Pseudomonas putida PP_3092 – Type IV / VI secretion system DotU domain-containing protein [Q88IA7]

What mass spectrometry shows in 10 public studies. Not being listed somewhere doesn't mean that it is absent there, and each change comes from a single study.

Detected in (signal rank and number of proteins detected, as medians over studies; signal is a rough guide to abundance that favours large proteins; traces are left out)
cultured cells  no. 690 of 1900 (8 studies, middle half 570 to 1000)

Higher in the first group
engineered Pseudomonas putida KT2440 strain 2162 cells | fleQ deletion vs parent strain | 4.5-fold (n=4)
engineered Pseudomonas putida KT2440 strain grown in M9 minimal medium | p-coumarate added to D-alanine and L-malate vs D-alanine and L-malate alone | 1.8-fold (n=3)
cells of engineered Pseudomonas putida KT2440 strains | evolved strain LSM1 vs parental strain JE3692, both in glucose minimal medium | 2.1-fold (n=4)
cells of engineered Pseudomonas putida KT2440 strains | evolved strain LSM1 vs parental strain JE3692, both in high sugar mixture medium | 7.3-fold (n=4)
Pseudomonas putida KT2440 engineered strain 2595 | 48 h vs 8 h in deepwell plates | 1.5-fold (n=3)
Pseudomonas putida KT2440 cells in early exponential growth | 0.2 mM NaF vs no NaF in crcB deletion | 3.3-fold (n=3)

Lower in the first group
engineered Pseudomonas putida KT2440 strain 2162 cells | gacA deletion vs parent strain | quantified only in parent 2162 (n=4)
engineered Pseudomonas putida KT2440 strain grown in M9 minimal medium | L-malate added to D-alanine vs D-alanine alone | 1.9-fold (n=3)
Pseudomonas putida KT2440 CRISPRi strains engineered for isoprenol production | CRISPRi PP_0751+PP_4191 vs control strain | 8-fold (n=3)
Pseudomonas putida KT2440 CRISPRi strains engineered for isoprenol production | CRISPRi PP_0812+PP_2136 vs control strain | 6.2-fold (n=3)